**3-Methyladenine**

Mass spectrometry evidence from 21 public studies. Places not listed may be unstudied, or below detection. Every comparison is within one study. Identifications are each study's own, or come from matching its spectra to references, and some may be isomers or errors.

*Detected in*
• urine (Homo sapiens) — 2 studies
• feces (Homo sapiens) — 2 studies
• blood plasma (Mus musculus) — 2 studies
• liver (Mus musculus) — 2 studies
• eggs (Aedes albopictus) — 1 study
• cultured cells (Candida albicans) — 1 study
• milk (Capra hircus) — 1 study
• keratinocytes (Homo sapiens) — 1 study
• HOG cells (Homo sapiens) — 1 study
• CD8+ T cells (Mus musculus) — 1 study
• cecal contents (Mus musculus with Bacteroides thetaiotaomicron with Collinsella aerofaciens with Eubacterium rectale with Parabacteroides distasonis with Edwardsiella tarda) — 1 study
• cecal contents (Mus musculus with Bacteroides thetaiotaomicron with Collinsella aerofaciens with Eubacterium rectale with Parabacteroides distasonis with Edwardsiella tarda with Clostridium sporogenes) — 1 study
• feces (Mus musculus) — 1 study
• feces (Mus musculus with Bacteroides thetaiotaomicron with Collinsella aerofaciens with Eubacterium rectale with Parabacteroides distasonis with Edwardsiella tarda) — 1 study
• feces (Mus musculus with Bacteroides thetaiotaomicron with Collinsella aerofaciens with Eubacterium rectale with Parabacteroides distasonis with Edwardsiella tarda with Clostridium sporogenes) — 1 study
• urine (Mus musculus with Anaerostipes sp.) — 1 study
• urine (Mus musculus with Citrobacter portucalensis) — 1 study
• urine (Mus musculus) — 1 study
• urine (Mus musculus with Bacteroides thetaiotaomicron with Collinsella aerofaciens with Eubacterium rectale with Parabacteroides distasonis with Edwardsiella tarda) — 1 study
• urine (Mus musculus with Bacteroides thetaiotaomicron with Collinsella aerofaciens with Eubacterium rectale with Parabacteroides distasonis with Edwardsiella tarda with Clostridium sporogenes) — 1 study
• cerebrospinal fluid (Mus musculus) — 1 study
• hypothalamus neurons (Mus musculus) — 1 study
• extraocular muscle (Mus musculus) — 1 study
• lung tumor-derived cell lines (Mus musculus) — 1 study

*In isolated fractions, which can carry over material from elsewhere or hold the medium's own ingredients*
• lymphoblastoid cell lines, culture medium (Homo sapiens) — 1 study
• culture medium (Mus musculus) — 1 study

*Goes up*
• five-member bacterial community vs germ-free [cecal contents of adult male Swiss Webster mice]: 19x (n=9)
• six-member bacterial community vs germ-free [cecal contents of adult male Swiss Webster mice]: 14x (n=9)
• six-member bacterial community vs germ-free [feces of adult male Swiss Webster mice]: 11x (n=3)